Canis lupus DBNL, Drebrin like

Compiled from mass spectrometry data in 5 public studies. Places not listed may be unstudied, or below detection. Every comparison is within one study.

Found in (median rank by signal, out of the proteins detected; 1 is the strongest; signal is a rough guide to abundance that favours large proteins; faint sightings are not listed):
endothelial colony-forming cells [#860 of 7200 (1 study)]
SI-6 cells (Canis lupus familiaris with Influenza A virus) [#430 of 1300 (1 study)]
MDCK cells (Canis lupus familiaris with Influenza A virus) [#450 of 1300 (1 study)]

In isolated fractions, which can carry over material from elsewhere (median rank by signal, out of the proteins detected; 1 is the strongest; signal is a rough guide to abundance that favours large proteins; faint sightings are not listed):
jejunum, mucus [#910 of 3500 (1 study)]
duodenum, mucus [#930 of 3300 (1 study)]
proximal colon, mucus [#920 of 3200 (1 study)]
distal colon, mucus [#1000 of 3600 (1 study)]

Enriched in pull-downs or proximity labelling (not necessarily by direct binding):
OSBP-TurboID vs wild-type cells without TurboID [streptavidin pull-downs from canine MDCK cells stably expressing OSBP-TurboID-HA vs streptavidin pull-downs from wild-type canine MDCK cells without TurboID]: 17× (n=3)
Pals1-APEX2-EGFP with H2O2 (0 min) vs no-peroxide control [streptavidin pull-downs of APEX2 proximity-labelled proteins from MDCK-II cells]: 42× (n=3)